PF3D7_1449400, Crossover junction endonuclease MUS81 in Plasmodium falciparum

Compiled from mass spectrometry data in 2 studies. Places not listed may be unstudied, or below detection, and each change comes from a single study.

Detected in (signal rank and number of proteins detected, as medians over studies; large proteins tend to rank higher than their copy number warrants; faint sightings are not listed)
asexual blood stage (Plasmodium falciparum with Homo sapiens)  rank 2600 of 5900 (1 study)

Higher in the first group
GD1 knockout vs wild type, day 3 — Plasmodium falciparum gametocytes in cultured human red blood cells — 1.6x (n=5)
GD1 knockout vs wild type, day 5 — Plasmodium falciparum gametocytes in cultured human red blood cells — 1.6x (n=5)